Drosophila melanogaster La-related protein 1 (larp)

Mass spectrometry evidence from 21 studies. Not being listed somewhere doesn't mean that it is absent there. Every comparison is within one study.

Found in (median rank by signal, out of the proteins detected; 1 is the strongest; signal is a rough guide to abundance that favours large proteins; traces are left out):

- S2R+ cells — rank 250 of 4200 (1 study)
- male accessory gland — rank 280 of 1500 (1 study)
- larva — rank 1100 of 5100 (2 studies, 270 to 2000)
- testis — rank 1200 of 5700 (1 study)
- S2 cells — rank 650 of 1400 (1 study)
- S2 cells (Drosophila melanogaster with Cricket paralysis virus) — rank 710 of 1400 (1 study)
- embryo — rank 800 of 1600 (1 study)
- whole body — rank 1500 of 4900 (2 studies, 900 to 2100)
- midgut — rank 950 of 1400 (1 study)
- flight muscle — rank 1200 of 2200 (1 study)
- prepupa — rank 2500 of 6900 (1 study)
- head — rank 2100 of 4600 (4 studies, 450 to 2400)

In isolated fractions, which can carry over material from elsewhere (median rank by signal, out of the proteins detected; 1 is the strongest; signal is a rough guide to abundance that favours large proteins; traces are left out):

- ovarian somatic cells, chromatin — rank 99 of 690 (1 study)
- L2-4 cells, final pellet — rank 380 of 3300 (1 study)
- S2 cells, lipid droplets — rank 420 of 4100 (1 study)
- Kc167 cells, nucleus — rank 480 of 3600 (1 study)
- embryo, nucleus — rank 620 of 3600 (1 study)
- L2-4 cells, membranes — rank 820 of 3900 (1 study)
- L2-4 cells, cytoplasm — rank 820 of 3300 (1 study)
- L2-4 cells, chromatin — rank 960 of 3400 (1 study)

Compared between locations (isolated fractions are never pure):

- Drosophila melanogaster | jump muscle vs flight muscle | 2.1x lower (n=2)

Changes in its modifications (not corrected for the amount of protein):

- K1386 SUMOylation (diGly remnant on lysine) (Q9VAW5): ovaries of adult Drosophila melanogaster, Ni-affinity purified and K-GG enriched | 6xHis-SUMO-TR pull-down vs wild-type control pull-down | quantified only in His-SUMO (n=3)